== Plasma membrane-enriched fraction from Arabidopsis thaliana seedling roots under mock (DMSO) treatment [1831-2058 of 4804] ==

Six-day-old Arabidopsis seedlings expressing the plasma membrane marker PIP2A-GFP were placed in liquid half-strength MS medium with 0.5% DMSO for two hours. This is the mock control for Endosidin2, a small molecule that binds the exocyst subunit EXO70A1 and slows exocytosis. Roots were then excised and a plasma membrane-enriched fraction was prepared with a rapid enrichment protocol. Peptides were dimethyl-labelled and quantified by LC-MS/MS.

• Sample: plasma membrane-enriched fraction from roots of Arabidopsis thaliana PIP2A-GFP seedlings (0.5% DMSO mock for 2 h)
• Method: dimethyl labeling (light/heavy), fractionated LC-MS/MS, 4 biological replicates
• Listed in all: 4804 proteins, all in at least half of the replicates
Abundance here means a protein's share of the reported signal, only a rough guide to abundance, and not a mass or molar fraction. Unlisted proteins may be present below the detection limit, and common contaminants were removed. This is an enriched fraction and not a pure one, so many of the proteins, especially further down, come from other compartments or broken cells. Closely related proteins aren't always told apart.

GRIK1 (Serine/threonine-protein kinase GRIK1) [Q93V58]: 33 ppm, found in 3 of 4; HIT4 (Protein HEAT INTOLERANT 4) [A2RVJ8]: 33 ppm; At3g06390 (CASP-like protein 1D2) [Q9SQU2]: 33 ppm; FTSH9 (ATP-dependent zinc metalloprotease FTSH 9, chloroplastic) [Q9FIM2]: 33 ppm; CTL1 (Chitinase-like protein 1) [Q9MA41]: 33 ppm; At5g47540 (Putative MO25-like protein At5g47540) [Q9FGK3]: 33 ppm; At3g57990 (unknown protein) [AT3G57990]: 33 ppm; IIL1 (3-isopropylmalate dehydratase large subunit, chloroplastic) [Q94AR8]: 33 ppm; RH13 (DEAD-box ATP-dependent RNA helicase 13) [Q93Y39]: 33 ppm; At2g39360 (Probable receptor-like protein kinase At2g39360) [O80623]: 33 ppm; At5g37450 (Probable LRR receptor-like serine/threonine-protein kinase At5g37450) [C0LGU1]: 33 ppm; LRK10L-1.4 (LEAF RUST 10 DISEASE-RESISTANCE LOCUS RECEPTOR-LIKE PROTEIN KINASE-like 1.4) [F4HQ17]: 33 ppm; PDCB5 (PLASMODESMATA CALLOSE-BINDING PROTEIN 5) [Q9M2K6]: 33 ppm.
At2g31410 (unknown protein) [AT2G31410]: 33 ppm; AT1G15420.1: 33 ppm; SDH5 (Succinate dehydrogenase subunit 5, mitochondrial) [Q9SX77]: 33 ppm; At3g17020 (Adenine nucleotide alpha hydrolases-like superfamily protein) [AT3G17020]: 33 ppm; DEK4 (DEK domain-containing chromatin-associated protein 4) [F4K4Y5]: 33 ppm; PDIL1-4 (Protein disulfide isomerase-like 1-4) [Q9FF55]: 33 ppm; At3g24040 (Core-2/I-branching beta-1,6-N-acetylglucosaminyltransferase family protein) [AT3G24040]: 32 ppm; ERDJ2A (DnaJ protein ERDJ2A) [Q0WT48]: 32 ppm; GAE1 (UDP-glucuronate 4-epimerase 1) [Q9M0B6]: 32 ppm; CYP72A14 (Cytochrome P450 72A14) [Q9LUC6]: 32 ppm; PDIL2-1 (Protein disulfide-isomerase like 2-1) [O22263]: 32 ppm; BXL1 (Beta-D-xylosidase 1) [Q9FGY1]: 32 ppm; UPL2 (E3 ubiquitin-protein ligase UPL2) [Q8H0T4]: 32 ppm.
PGM2 (Probable 2,3-bisphosphoglycerate-independent phosphoglycerate mutase 2) [Q9M9K1]: 32 ppm; DEX1 (Protein DEFECTIVE IN EXINE FORMATION 1) [F4IYM4]: 32 ppm; PHT1-3 (Probable inorganic phosphate transporter 1-3) [O48639]: 32 ppm; AT5G38720.1 (unknown protein): 32 ppm; MSL4 (Mechanosensitive ion channel protein 4) [Q9LPG3]: 32 ppm; At3g10530 (Transducin/WD40 repeat-like superfamily protein) [AT3G10530]: 32 ppm; VSR6 (Vacuolar-sorting receptor 6) [Q9FYH7]: 32 ppm; AT2G07360 (SH3 domain-containing protein): 32 ppm; PFP-ALPHA1 (Pyrophosphate--fructose 6-phosphate 1-phosphotransferase subunit alpha 1) [Q9SYP2]: 32 ppm; DHAR1 (Glutathione S-transferase DHAR1, mitochondrial) [Q9FWR4]: 32 ppm; IRX9H (Probable beta-1,4-xylosyltransferase IRX9H) [Q9SXC4]: 32 ppm; CPK7 (Calcium-dependent protein kinase 7) [Q38873]: 32 ppm; TIC214 (Protein TIC 214) [P56785]: 32 ppm.
At3g18215 (Protein of unknown function, DUF599) [AT3G18215]: 32 ppm; CBL9 (Calcineurin B-like protein 9) [Q9LTB8]: 32 ppm; PVA13 (Vesicle-associated protein 1-3) [Q84WW5]: 32 ppm; LHT1 (Lysine histidine transporter 1) [Q9FKS8]: 32 ppm; NAP1;3 (Nucleosome assembly protein 1;3) [Q94K07]: 32 ppm; At4g36440 (unknown protein) [AT4G36440]: 31 ppm; PP2AA1 (Serine/threonine-protein phosphatase 2A 65 kDa regulatory subunit A alpha isoform) [Q38845]: 31 ppm; At5g66590 (CAP (Cysteine-rich secretory proteins, Antigen 5, and Pathogenesis-related 1 protein) superfamily protein) [AT5G66590]: 31 ppm; AT5G11200 (DEAD/DEAH box RNA helicase family protein): 31 ppm; At1g68220 (Protein of unknown function (DUF1218)) [AT1G68220]: 31 ppm; VPS20.1 (Vacuolar protein sorting-associated protein 20 homolog 1) [Q8GXN6]: 31 ppm; NOC3 (Nucleolar complex-associated protein 3) [F4IDJ0]: 31 ppm; FPS1 (Farnesyl pyrophosphate synthase 1, mitochondrial) [Q09152]: 31 ppm.
PME2 (Pectinesterase 2) [Q42534]: 31 ppm; FUT4 (Probable fucosyltransferase 4) [Q9SJP2]: 31 ppm; SKP1A (SKP1-like protein 1A) [Q39255]: 31 ppm; GRF11 (14-3-3-like protein GF14 omicron) [Q9S9Z8]: 31 ppm, found in 3 of 4; OEP7 (Outer envelope membrane protein 7) [Q9SVC4]: 31 ppm; GRDP1 (Glycine-rich domain-containing protein 1) [Q9ZQ47]: 31 ppm; VPS32.2 (Vacuolar protein sorting-associated protein 32 homolog 2) [Q9SZE4]: 31 ppm; At1g54220 (Dihydrolipoyllysine-residue acetyltransferase component 3 of pyruvate dehydrogenase complex, mitochondrial) [Q5M729]: 31 ppm; CCT4 (T-complex protein 1 subunit delta) [Q9LV21]: 31 ppm; PME46 (Probable pectinesterase/pectinesterase inhibitor 46) [Q9FF78]: 31 ppm; ADH2 (Alcohol dehydrogenase class-3) [Q96533]: 31 ppm; PGK1 (Phosphoglycerate kinase 1, chloroplastic) [Q9LD57]: 31 ppm; At4g15610 (CASP-like protein 1D1) [Q9FE29]: 31 ppm.
NUP35 (Nuclear pore complex protein NUP35) [O04326]: 31 ppm; At2g23930 (Probable small nuclear ribonucleoprotein G) [O82221]: 31 ppm; NHX7 (Sodium/hydrogen exchanger 7) [Q9LKW9]: 31 ppm; At2g40800 (unknown protein) [AT2G40800]: 31 ppm; MORF8 (Multiple organellar RNA editing factor 8, chloroplastic/mitochondrial) [Q9LKA5]: 31 ppm; BOR3 (Probable boron transporter 3) [Q93Z13]: 30 ppm; GSTU8 (Glutathione S-transferase U8) [Q9SR36]: 30 ppm, found in 3 of 4; NIT1 (Nitrilase 1) [P32961]: 30 ppm, found in 3 of 4; At5g40640 (unknown protein) [AT5G40640]: 30 ppm; AT2G26600 (Glycosyl hydrolase superfamily protein): 30 ppm; FUC95A (Alpha-L-fucosidase 2) [Q8L7W8]: 30 ppm; PSAG (Photosystem I reaction center subunit V, chloroplastic) [Q9S7N7]: 30 ppm; ERD10 (Dehydrin ERD10) [P42759]: 30 ppm.
AT1G49670.1 (ARP protein (REF)): 30 ppm; HDT1 (Histone deacetylase HDT1) [Q9FVE6]: 30 ppm; At1g05430 (unknown protein) [AT1G05430]: 30 ppm; MS2 (5-methyltetrahydropteroyltriglutamate--homocysteine methyltransferase 2) [Q9SRV5]: 30 ppm; At4g01560 (Ribosomal RNA processing Brix domain protein) [AT4G01560]: 30 ppm; SEC23F (Protein transport protein SEC23 F) [Q8VXX0]: 30 ppm; PER32 (Peroxidase 32) [Q9LHB9]: 30 ppm; KEU (SNARE-interacting protein KEULE) [Q9C5X3]: 30 ppm; At5g59680 (Probable LRR receptor-like serine/threonine-protein kinase At5g59680) [Q9FN93]: 30 ppm; XRN2 (5'-3' exoribonuclease 2) [Q9FQ02]: 30 ppm; RH51 (DEAD-box ATP-dependent RNA helicase 51) [Q9LIH9]: 30 ppm; At5g23575 (Transmembrane CLPTM1 family protein) [AT5G23575]: 30 ppm; At1g08370 (mRNA-decapping enzyme-like protein) [Q9SJF3]: 30 ppm.
AT3G13200.1 (Cwf15 / Cwc15 cell cycle control family protein): 30 ppm; At5g01750 (Protein LURP-one-related 15) [Q9LZX1]: 30 ppm; SPK1 (Guanine nucleotide exchange factor SPIKE 1) [Q8SAB7]: 30 ppm; RPT4A (26S proteasome regulatory subunit 10B homolog A) [Q9SEI3]: 30 ppm; At2g19160 (Core-2/I-branching beta-1,6-N-acetylglucosaminyltransferase family protein) [AT2G19160]: 30 ppm; PXC1 (Leucine-rich repeat receptor-like protein kinase PXC1) [Q9SJQ1]: 30 ppm; LYK5 (Protein LYK5) [O22808]: 29 ppm; RH14 (DEAD-box ATP-dependent RNA helicase 14) [Q8H136]: 29 ppm; At2g39750 (Probable methyltransferase PMT11) [O22285]: 29 ppm; LARP1A (La-related protein 1A) [Q940X9]: 29 ppm; ENGASE1 (Cytosolic endo-beta-N-acetylglucosaminidase 1) [F4JZC2]: 29 ppm; RH16 (DEAD-box ATP-dependent RNA helicase 16) [Q9SW44]: 29 ppm; At5g02160 (unknown protein) [AT5G02160]: 29 ppm.
AT4G26650 (RNA-binding (RRM/RBD/RNP motifs) family protein): 29 ppm; At5g08420 (RNA-binding KH domain-containing protein) [AT5G08420]: 29 ppm; AT2G25160.1 (cytochrome P450, family 82, subfamily F, polypeptide 1): 29 ppm; BDX (Protein BIIDXI) [Q8LAR0]: 29 ppm, found in 3 of 4; GLX1 (Lactoylglutathione lyase GLX1) [O65398]: 29 ppm; EPSIN2 (Clathrin interactor EPSIN 2) [Q67YI9]: 29 ppm; At1g18850 (unknown protein) [AT1G18850]: 29 ppm; EXPB1 (Expansin-B1) [Q9SKU2]: 29 ppm; AT5G66920.1 (SKU5 similar 17): 29 ppm; VAMP727 (Vesicle-associated membrane protein 727) [Q9M376]: 29 ppm; NRAMP4 (Metal transporter Nramp4) [Q9FN18]: 29 ppm; ATS3B (Embryo-specific protein ATS3B) [Q6NPM5]: 29 ppm; RPT6A/RPT6B (26S proteasome regulatory subunit 8 homolog A) [Q9C5U3]: 29 ppm.
RPL24C (Probable ribosome biogenesis protein RLP24) [O22165]: 29 ppm; At2g38480 (CASP-like protein 4B1) [Q8LE26]: 29 ppm; AT5G35680 (Nucleic acid-binding, OB-fold-like protein): 29 ppm; NUP1 (Nuclear pore complex protein NUP1) [Q9CAF4]: 29 ppm; At3g13620 (Probable polyamine transporter At3g13620) [Q9LHN7]: 29 ppm; ENODL13 (Early nodulin-like protein 13) [Q8LC95]: 29 ppm; NIT3 (Nitrilase 3) [P46010]: 29 ppm; ECA2 (Calcium-transporting ATPase 2, endoplasmic reticulum-type) [O23087]: 29 ppm; At3g49601 (FUNCTIONS IN: molecular_function unknown) [AT3G49601]: 28 ppm; AT4G28300 (Protein of unknown function (DUF1421)): 28 ppm; At3g17350 (unknown protein) [AT3G17350]: 28 ppm; AT5G45470.1 (Protein of unknown function (DUF594)): 28 ppm; POT8 (Potassium transporter 8) [Q9M7J9]: 28 ppm.
At2g40280 (Probable methyltransferase PMT23) [Q9SIZ3]: 28 ppm; At1g20050 (Probable 3-beta-hydroxysteroid-Delta(8),Delta(7)-isomerase) [O48962]: 28 ppm; TIF3K1 (Eukaryotic translation initiation factor 3 subunit K) [Q9SZA3]: 28 ppm; GAE3 (UDP-glucuronate 4-epimerase 3) [O81312]: 28 ppm; RGXT2/RGXT1 (UDP-D-xylose:L-fucose alpha-1,3-D-xylosyltransferase) [Q9ZSJ0]: 28 ppm; PLAT1 (PLAT domain-containing protein 1) [O65660]: 28 ppm; RPL36AA (Large ribosomal subunit protein eL42z/eL42y) [O23290]: 28 ppm; TAAC (Thylakoid ADP,ATP carrier protein, chloroplastic) [Q9M024]: 28 ppm; RZ1C (Glycine-rich RNA-binding protein RZ1C) [Q8RWN5]: 28 ppm; PIN1 (Auxin efflux carrier component 1) [Q9C6B8]: 28 ppm; At3g19430 (late embryogenesis abundant protein-related / LEA protein-related) [AT3G19430]: 28 ppm; LRK10L-1.2 (LEAF RUST 10 DISEASE-RESISTANCE LOCUS RECEPTOR-LIKE PROTEIN KINASE-like 1.2) [P0C5E2]: 28 ppm; PAE2 (Pectin acetylesterase 2) [F4I839]: 28 ppm.
ACO1 (Aconitate hydratase 1) [Q42560]: 28 ppm; PCAP2 (Plasma membrane-associated cation-binding protein 2) [Q9LU05]: 28 ppm; KOC1 (Protein KINASE OF THE OUTER CHLOROPLAST MEMBRANE 1) [Q8RWX4]: 28 ppm; OSCA1.8 (Hyperosmolality-gated Ca2+ permeable channel 1.8) [Q9FVQ5]: 28 ppm; ARP4 (Actin-related protein 4) [Q84M92]: 28 ppm; At5g63000 (Mitochondrial import inner membrane translocase subunit Tim17/Tim22/Tim23 family protein) [AT5G63000]: 28 ppm; PMM (Phosphomannomutase) [O80840]: 28 ppm; SCAMP1 (Secretory carrier-associated membrane protein 1) [Q9SKT3]: 28 ppm; ATX1 (Copper transport protein ATX1) [Q94BT9]: 28 ppm; ABCG39 (ABC transporter G family member 39) [Q7PC84]: 28 ppm; At2g40290 (Eukaryotic translation initiation factor 2 subunit alpha homolog) [Q9SIZ2]: 28 ppm; ERD14 (Dehydrin ERD14) [P42763]: 28 ppm; At1g65985 (Plant protein of unknown function (DUF247)) [AT1G65985]: 27 ppm.
GLO2/GLO1 (Glycolate oxidase 2) [Q9LRS0]: 27 ppm; AT5G04830 (Nuclear transport factor 2 (NTF2) family protein): 27 ppm, found in 3 of 4; AT3G22950.2 (ADP-ribosylation factor C1): 27 ppm; LTPG11 (Non-specific lipid transfer protein GPI-anchored 11) [Q9ZQI8]: 27 ppm; HPTG1 (Hydroxyproline O-galactosyltransferase HPGT1) [Q94F27]: 27 ppm; UGT89C1 (Flavonol 7-O-rhamnosyltransferase) [Q9LNE6]: 27 ppm; CYP18-3/CYP19-2 (Peptidyl-prolyl cis-trans isomerase CYP18-3) [P34790]: 27 ppm; At5g57830 (Protein of unknown function, DUF593) [AT5G57830]: 27 ppm; LECRK19 (L-type lectin-domain containing receptor kinase I.9) [Q9LSR8]: 27 ppm; KAKU4 (Protein KAKU4) [Q949W6]: 27 ppm; CSE (Caffeoylshikimate esterase) [Q9C942]: 27 ppm; VLN4 (Villin-4) [O65570]: 27 ppm; P4H3 (Probable prolyl 4-hydroxylase 3) [Q9LN20]: 27 ppm.
ABCF4 (ABC transporter F family member 4) [Q9M1H3]: 27 ppm; NAS2 (Nicotianamine synthase 2) [Q9FKT9]: 27 ppm; RFS5 (Probable galactinol--sucrose galactosyltransferase 5) [Q9FND9]: 27 ppm, found in 3 of 4; At1g79990 (Coatomer subunit beta'-1) [Q9CAA0]: 27 ppm; At4g28450 (nucleotide binding) [AT4G28450]: 27 ppm; CCT2 (T-complex protein 1 subunit beta) [Q940P8]: 27 ppm; SRF3 (Protein STRUBBELIG-RECEPTOR FAMILY 3) [Q6R2K3]: 27 ppm; ABCF1 (ABC transporter F family member 1) [Q9FJH6]: 27 ppm; AIM1 (Peroxisomal fatty acid beta-oxidation multifunctional protein AIM1) [Q9ZPI6]: 27 ppm; RER3 (Protein RETICULATA-RELATED 3, chloroplastic) [Q9C9Z2]: 27 ppm; CHER1 (Choline transporter protein 1) [Q94AN2]: 27 ppm; At1g69460 (Transmembrane emp24 domain-containing protein p24delta10) [Q8VY92]: 27 ppm; EGY2 (Probable zinc metalloprotease EGY2, chloroplastic) [Q9FFK3]: 27 ppm.
AT1G06460.1 (alpha-crystallin domain 32.1): 27 ppm; OFUT15 (O-fucosyltransferase 15) [F4HYR4]: 27 ppm; ACC1 (Acetyl-CoA carboxylase 1) [Q38970]: 26 ppm; CRK30/CRK32/CRK31 (Putative cysteine-rich receptor-like protein kinase 30) [Q9LDT0]: 26 ppm; ACS (Acetyl-coenzyme A synthetase, chloroplastic/glyoxysomal) [B9DGD6]: 26 ppm; At3g20820 (Leucine-rich repeat (LRR) family protein) [AT3G20820]: 26 ppm; At1g07970 (Cytochrome B561, amino-terminal protein) [AT1G07970]: 26 ppm; At5g51220 (ubiquinol-cytochrome C chaperone family protein) [AT5G51220]: 26 ppm; At3g12860 (NOP56-like pre RNA processing ribonucleoprotein) [AT3G12860]: 26 ppm; At5g35735 (Cytochrome b561 and DOMON domain-containing protein At5g35735) [Q9FKH6]: 26 ppm; CYCLASE1 (Cyclase-like protein 1) [Q93V74]: 26 ppm; KPNB1 (Importin subunit beta-1) [Q9FJD4]: 26 ppm; CRK19 (Cysteine-rich receptor-like protein kinase 19) [Q8GWJ7]: 26 ppm.
AT4G31340 (myosin heavy chain-related): 26 ppm; At1g48090 (calcium-dependent lipid-binding family protein) [AT1G48090]: 26 ppm; At3g51140 (Protein of unknown function (DUF3353)) [AT3G51140]: 26 ppm; NDPK3/NDK4 (Nucleoside diphosphate kinase III, chloroplastic/mitochondrial) [O49203]: 26 ppm, found in 3 of 4; BAM2 (Leucine-rich repeat receptor-like serine/threonine-protein kinase BAM2) [Q9M2Z1]: 26 ppm; At1g13160 (ARM repeat superfamily protein) [AT1G13160]: 26 ppm; At3g10980 (PLAC8 family protein) [AT3G10980]: 26 ppm; At4g24160 (1-acylglycerol-3-phosphate O-acyltransferase) [O22975]: 26 ppm; At3g18510 (unknown protein) [AT3G18510]: 26 ppm; PUB43 (U-box domain-containing protein 43) [Q9SFX2]: 26 ppm; At5g04060 (Probable methyltransferase PMT7) [Q9LZA4]: 26 ppm; APXT (L-ascorbate peroxidase T, chloroplastic) [Q42593]: 26 ppm; CAD4 (Cinnamyl alcohol dehydrogenase 4) [P48523]: 26 ppm.
At1g12850 (Phosphoglycerate mutase family protein) [AT1G12850]: 26 ppm; TMN10 (Transmembrane 9 superfamily member 10) [Q8RWW1]: 26 ppm; P4H1 (Prolyl 4-hydroxylase 1) [Q9ZW86]: 26 ppm; PILS3 (Protein PIN-LIKES 3) [Q9C9K5]: 26 ppm; AT5G42860.1 (unknown protein): 26 ppm; XTH24 (Xyloglucan endotransglucosylase/hydrolase protein 24) [P24806]: 26 ppm; PIN2 (Auxin efflux carrier component 2) [Q9LU77]: 26 ppm; MOS4 (Pre-mRNA-splicing factor SPF27 homolog) [Q949S9]: 26 ppm; GAD2 (Glutamate decarboxylase 2) [Q42472]: 26 ppm; At1g44800 (WAT1-related protein At1g44800) [Q9LPF1]: 26 ppm; BRIX1-1 (Ribosome biogenesis protein BRX1 homolog 1) [Q9LE16]: 26 ppm; RGGB (RGG repeats nuclear RNA binding protein B) [O23593]: 26 ppm; PAE5 (Pectin acetylesterase 5) [Q9SR22]: 25 ppm.
SOX (Sulfite oxidase) [Q9S850]: 25 ppm; At4g36180 (Probable LRR receptor-like serine/threonine-protein kinase At4g36180) [C0LGS2]: 25 ppm; CCT3 (T-complex protein 1 subunit gamma) [Q84WV1]: 25 ppm; MOS1 (Protein MODIFIER OF SNC1 1) [Q9SB63]: 25 ppm; SIA2 (Sialyltransferase-like protein 2) [Q8RY00]: 25 ppm; DEK3 (DEK domain-containing chromatin-associated protein 3) [Q9SUA1]: 25 ppm; EXPA17 (Putative expansin-A17) [Q9ZSI1]: 25 ppm, found in 3 of 4.